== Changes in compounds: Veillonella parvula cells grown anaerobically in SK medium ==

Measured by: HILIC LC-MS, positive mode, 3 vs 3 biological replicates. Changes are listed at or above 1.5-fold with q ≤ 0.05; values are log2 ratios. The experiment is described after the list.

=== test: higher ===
- Hydroxyproline — +4.4, 3/3 agree
- Aspartic acid — +3.8, 3/3 agree
- 3-Hydroxynorvaline — +2.7, 3/3 agree
- Methionine sulfoxide — +1.3, 3/3 agree
- Cytidine — +1.2, 3/3 agree
- N-Acetylhistidine — +1.2, 3/3 agree

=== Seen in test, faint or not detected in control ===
- Deoxycytidine — 3/3 replicates

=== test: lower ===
- Ile-Gln — -2.2, 3/3 agree
- Lys-Gln — -1.7, 3/3 agree
- Agmatine — -1.6, 3/3 agree
- N6,N6,N6-Trimethyllysine — -1.5, 3/3 agree
- Deoxyadenosine — -1.5, 3/3 agree
- Histidine — -1.1, 3/3 agree

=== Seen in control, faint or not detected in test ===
- LPC 16:1 — 3/3 replicates

What differed: lactate plus nitrate vs nitrate alone. Veillonella parvula uses lactate as its main carbon and energy source. Strain SKV38, carrying an insertion in the xdh (xanthine dehydrogenase) gene, was grown anaerobically in yeast extract and casein digest broth with nitrate, with or without 50 mM lactate. Cells were harvested in mid-exponential phase and profiled by hydrophilic-interaction LC-MS.

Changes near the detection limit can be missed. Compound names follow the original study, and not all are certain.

Hydroxyproline, aspartic acid and 3-hydroxynorvaline rise strongly when lactate is present. Two dipeptides, agmatine and histidine are lower.